AaeL_AAEL001930 PRA1 family protein, Aedes aegypti

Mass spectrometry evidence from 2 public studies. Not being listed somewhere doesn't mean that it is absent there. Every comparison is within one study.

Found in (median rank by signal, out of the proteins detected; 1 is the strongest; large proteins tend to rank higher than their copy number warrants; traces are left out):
  Aag-2 cells (Aedes aegypti with Chikungunya virus) | #780 of 1300 (1 study)
  Aag-2 cells | #910 of 1400 (1 study)
  midgut | #1300 of 2900 (1 study)